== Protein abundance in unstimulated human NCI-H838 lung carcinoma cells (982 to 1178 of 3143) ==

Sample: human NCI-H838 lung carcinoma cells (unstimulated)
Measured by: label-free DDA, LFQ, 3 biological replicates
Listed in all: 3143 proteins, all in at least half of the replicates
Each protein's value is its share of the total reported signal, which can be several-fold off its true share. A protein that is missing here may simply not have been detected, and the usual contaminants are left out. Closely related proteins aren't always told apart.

NIBAN2 – Protein Niban 2	120 ppm
TIPRL – TIP41-like protein	120 ppm
TXNL1 – Thioredoxin-like protein 1	120 ppm
RPL36 – Large ribosomal subunit protein eL36	120 ppm
DDX6 – Probable ATP-dependent RNA helicase DDX6	120 ppm
CMBL – Carboxymethylenebutenolidase homolog	120 ppm
ANXA7 – Annexin A7	120 ppm
ACACA – Acetyl-CoA carboxylase 1	120 ppm
NOMO1 – BOS complex subunit NOMO1	120 ppm
PRKAR1A – cAMP-dependent protein kinase type I-alpha regulatory subunit	120 ppm
WASHC4 – WASH complex subunit 4	120 ppm
SNW1 – SNW domain-containing protein 1	120 ppm
OXCT1 – Succinyl-CoA:3-ketoacid coenzyme A transferase 1, mitochondrial	120 ppm
DDX19A – ATP-dependent RNA helicase DDX19A	120 ppm
AIMP2 – Aminoacyl tRNA synthase complex-interacting multifunctional protein 2	120 ppm
NUP214 – Nuclear pore complex protein Nup214	120 ppm
EML4 – Echinoderm microtubule-associated protein-like 4	120 ppm
GET3 – ATPase GET3	120 ppm
BRIX1 – Ribosome biogenesis protein BRX1 homolog	120 ppm
CDK1 – Cyclin-dependent kinase 1	120 ppm
NME4 – Nucleoside diphosphate kinase, mitochondrial	120 ppm
PBXIP1 – Pre-B-cell leukemia transcription factor-interacting protein 1	120 ppm
CSNK2B – Casein kinase II subunit beta	120 ppm
GNAS – Guanine nucleotide-binding protein G(s) subunit alpha isoforms short	120 ppm
CUL1 – Cullin-1	120 ppm
GLOD4 – Glyoxalase domain-containing protein 4	120 ppm
HCFC1 – Host cell factor 1	120 ppm
POFUT1 – GDP-fucose protein O-fucosyltransferase 1	110 ppm
RHOC – Rho-related GTP-binding protein RhoC	110 ppm
DBT – Lipoamide acyltransferase component of branched-chain alpha-keto acid dehydrogenase complex, mitochondrial	110 ppm
SMS – Spermine synthase	110 ppm
ATP1B1 – Sodium/potassium-transporting ATPase subunit beta-1	110 ppm
SDCBP – Syntenin-1	110 ppm
PKN2 – Serine/threonine-protein kinase N2	110 ppm
PTGES3 – Prostaglandin E synthase 3	110 ppm
SEC61A1 – Protein transport protein Sec61 subunit alpha isoform 1	110 ppm
FLNC – Filamin-C	110 ppm
ZC3H15 – Zinc finger CCCH domain-containing protein 15	110 ppm
RBM39 – RNA-binding protein 39	110 ppm
GALE – UDP-glucose 4-epimerase	110 ppm
RBBP4 – Histone-binding protein RBBP4	110 ppm
TWF1 – Twinfilin-1	110 ppm
TGFBI – Transforming growth factor-beta-induced protein ig-h3	110 ppm
TP53I3 – Quinone oxidoreductase PIG3	110 ppm
IGF2R – Cation-independent mannose-6-phosphate receptor	110 ppm
ARPC3 – Actin-related protein 2/3 complex subunit 3	110 ppm
H2AZ2/H2AZ1 – Histone H2A.V	110 ppm
XPO5 – Exportin-5	110 ppm
ARL8B – ADP-ribosylation factor-like protein 8B	110 ppm
CASP8 – Caspase-8	110 ppm
NUDCD1 – NudC domain-containing protein 1	110 ppm
AAAS – Aladin	110 ppm
NUP205 – Nuclear pore complex protein Nup205	110 ppm
SFXN1 – Sideroflexin-1	110 ppm
ALYREF – THO complex subunit 4	110 ppm
RFC2 – Replication factor C subunit 2	110 ppm
TCOF1 – Treacle protein	110 ppm
NDUFS2 – NADH dehydrogenase [ubiquinone] iron-sulfur protein 2, mitochondrial	110 ppm
DEK – Protein DEK	110 ppm
CSTF1 – Cleavage stimulation factor subunit 1	110 ppm
RBM4/RBM4B – RNA-binding protein 4	110 ppm
CFL2 – Cofilin-2	110 ppm
IPO9 – Importin-9	110 ppm
PGM2 – Phosphopentomutase	110 ppm
RPS15 – Small ribosomal subunit protein uS19	110 ppm
SUPT5H – Transcription elongation factor SPT5	110 ppm
CTNND1 – Catenin delta-1	110 ppm
PMPCA – Mitochondrial-processing peptidase subunit alpha	110 ppm
PFN2 – Profilin-2	110 ppm
JUP – Junction plakoglobin	110 ppm
CPOX – Oxygen-dependent coproporphyrinogen-III oxidase, mitochondrial	110 ppm
GLRX3 – Glutaredoxin-3	110 ppm
NAP1L4 – Nucleosome assembly protein 1-like 4	110 ppm
NMT1 – Glycylpeptide N-tetradecanoyltransferase 1	110 ppm
CUL4B – Cullin-4B	110 ppm
UBE2K – Ubiquitin-conjugating enzyme E2 K	110 ppm
ME2 – NAD-dependent malic enzyme, mitochondrial	110 ppm
EHD2 – EH domain-containing protein 2	110 ppm
DBNL – Drebrin-like protein	110 ppm
ELOC – Elongin-C	110 ppm
USP9X – Ubiquitin carboxyl-terminal hydrolase 9X	110 ppm
MAGEC2 – Melanoma-associated antigen C2	110 ppm
MAGED2 – Melanoma-associated antigen D2	110 ppm
SNRPA1 – U2 small nuclear ribonucleoprotein A'	110 ppm
MTCH2 – Mitochondrial carrier homolog 2	110 ppm
CLINT1 – Clathrin interactor 1	110 ppm
SNRPG/SNRPGP15 – Small nuclear ribonucleoprotein G	110 ppm
DBI – Acyl-CoA-binding protein	100 ppm
SMC1A – Structural maintenance of chromosomes protein 1A	100 ppm
ATP5PD – ATP synthase peripheral stalk subunit d, mitochondrial	100 ppm
DNAJB11 – DnaJ homolog subfamily B member 11	100 ppm
SNRPA – U1 small nuclear ribonucleoprotein A	100 ppm
SMC2 – Structural maintenance of chromosomes protein 2	100 ppm
PDAP1 – 28 kDa heat- and acid-stable phosphoprotein	100 ppm
DYNLRB1/DYNLRB2 – Dynein light chain roadblock-type 1	100 ppm
FHOD1 – FH1/FH2 domain-containing protein 1	100 ppm
SACM1L – Phosphatidylinositol-3-phosphatase SAC1	100 ppm
MSH2 – DNA mismatch repair protein Msh2	100 ppm
GSTK1 – Glutathione S-transferase kappa 1	100 ppm
NAE1 – NEDD8-activating enzyme E1 regulatory subunit	100 ppm
MPRIP – Myosin phosphatase Rho-interacting protein	100 ppm
OPTN – Optineurin	100 ppm
MTREX – Exosome RNA helicase MTR4	100 ppm
PRPS2 – Ribose-phosphate pyrophosphokinase 2	100 ppm
ACTL6A – Actin-like protein 6A	100 ppm
EIF2AK2 – Interferon-induced, double-stranded RNA-activated protein kinase	100 ppm
IPO8 – Importin-8	100 ppm
NT5C2 – Cytosolic purine 5'-nucleotidase	100 ppm
DDX42 – ATP-dependent RNA helicase DDX42	100 ppm
PRPF40A – Pre-mRNA-processing factor 40 homolog A	100 ppm
BCAM – Basal cell adhesion molecule	100 ppm
CLU – Clusterin	100 ppm
STOM – Stomatin	100 ppm
MTDH – Protein LYRIC	100 ppm
PPP5C – Serine/threonine-protein phosphatase 5	100 ppm
KYNU – Kynureninase	100 ppm
SAR1A – Small COPII coat GTPase SAR1A	100 ppm
ZNF326 – DBIRD complex subunit ZNF326	99 ppm
GBA1 – Lysosomal acid glucosylceramidase	99 ppm
FLOT2 – Flotillin-2	99 ppm
ATP6V1B2 – V-type proton ATPase subunit B, brain isoform	99 ppm
AK1 – Adenylate kinase isoenzyme 1	98 ppm
EPB41L2 – Band 4.1-like protein 2	98 ppm
ANXA11 – Annexin A11	98 ppm
PON2 – Serum paraoxonase/arylesterase 2	98 ppm
DNAJC8 – DnaJ homolog subfamily C member 8	98 ppm
SMAP – Small acidic protein	98 ppm
COPS5 – COP9 signalosome complex subunit 5	98 ppm
SH3KBP1 – SH3 domain-containing kinase-binding protein 1	98 ppm
UFD1 – Ubiquitin recognition factor in ER-associated degradation protein 1	98 ppm
LARP1 – La-related protein 1	98 ppm
SNX1 – Sorting nexin-1	97 ppm
TSPYL5 – Testis-specific Y-encoded-like protein 5	97 ppm
CHCHD3 – MICOS complex subunit MIC19	97 ppm
ARFGAP1 – ADP-ribosylation factor GTPase-activating protein 1	97 ppm
CCDC47 – PAT complex subunit CCDC47	97 ppm
ENAH – Protein enabled homolog	97 ppm
SNX2 – Sorting nexin-2	96 ppm
YWHAH – 14-3-3 protein eta	96 ppm
TECR – Very-long-chain enoyl-CoA reductase	96 ppm
RO60 – RNA-binding protein RO60	96 ppm
SDF4 – 45 kDa calcium-binding protein	96 ppm
SCARB2 – Lysosome membrane protein 2	96 ppm
AP1B1 – AP-1 complex subunit beta-1	95 ppm
NEDD8 – Ubiquitin-like protein NEDD8	95 ppm
FTL – Ferritin light chain	95 ppm
DDX18 – ATP-dependent RNA helicase DDX18	95 ppm
TMX1 – Thioredoxin-related transmembrane protein 1	95 ppm
NIF3L1 – NIF3-like protein 1	94 ppm
ADI1 – Acireductone dioxygenase	94 ppm
MYADM – Myeloid-associated differentiation marker	94 ppm
SEC23IP – SEC23-interacting protein	94 ppm
NCEH1 – Neutral cholesterol ester hydrolase 1	94 ppm
ARHGEF2 – Rho guanine nucleotide exchange factor 2	94 ppm
TMED9 – Transmembrane emp24 domain-containing protein 9	94 ppm
NAA10 – N-alpha-acetyltransferase 10	94 ppm
AP3D1 – AP-3 complex subunit delta-1	94 ppm
SRP72 – Signal recognition particle subunit SRP72	93 ppm
MRTO4 – mRNA turnover protein 4 homolog	93 ppm
OPA1 – Dynamin-like GTPase OPA1, mitochondrial	93 ppm
PDPR – Pyruvate dehydrogenase phosphatase regulatory subunit, mitochondrial	93 ppm
HM13 – Signal peptide peptidase	93 ppm
PEPD – Xaa-Pro dipeptidase	93 ppm
B2M – Beta-2-microglobulin	93 ppm
SUCLG2 – Succinate--CoA ligase [GDP-forming] subunit beta, mitochondrial	93 ppm
M6PR – Cation-dependent mannose-6-phosphate receptor	93 ppm
LAMC1 – Laminin subunit gamma-1	93 ppm
P3H1 – Prolyl 3-hydroxylase 1	93 ppm
RANBP1 – Ran-specific GTPase-activating protein	93 ppm
SRP68 – Signal recognition particle subunit SRP68	93 ppm
PICALM – Phosphatidylinositol-binding clathrin assembly protein	93 ppm
ATP5PB – ATP synthase peripheral stalk subunit b, mitochondrial	92 ppm
PTPN23 – Tyrosine-protein phosphatase non-receptor type 23	92 ppm
ROCK2 – Rho-associated protein kinase 2	92 ppm
CTSA – Lysosomal protective protein	91 ppm
SAMM50 – Sorting and assembly machinery component 50 homolog	91 ppm
UBA5 – Ubiquitin-like modifier-activating enzyme 5	91 ppm
ERLIN2 – Erlin-2	91 ppm
PMPCB – Mitochondrial-processing peptidase subunit beta	91 ppm
SLC16A1 – Monocarboxylate transporter 1	91 ppm
NNT – NAD(P) transhydrogenase, mitochondrial	90 ppm
BAG6 – Large proline-rich protein BAG6	90 ppm
TMOD3 – Tropomodulin-3	90 ppm
LMAN2 – Vesicular integral-membrane protein VIP36	90 ppm
SEPTIN10 – Septin-10	90 ppm
SPTLC1 – Serine palmitoyltransferase 1	90 ppm
TSFM – Elongation factor Ts, mitochondrial	90 ppm
WDR12 – Ribosome biogenesis protein WDR12	90 ppm
GALK1 – Galactokinase	90 ppm
RNPS1 – RNA-binding protein with serine-rich domain 1	90 ppm
SCAMP3 – Secretory carrier-associated membrane protein 3	89 ppm
RBM3 – RNA-binding protein 3	89 ppm
PDCD11 – Protein RRP5 homolog	89 ppm
CCDC124 – Coiled-coil domain-containing protein 124	89 ppm
CTSZ – Cathepsin Z	89 ppm
NCSTN – Nicastrin	89 ppm
TAF15 – TATA-binding protein-associated factor 2N	89 ppm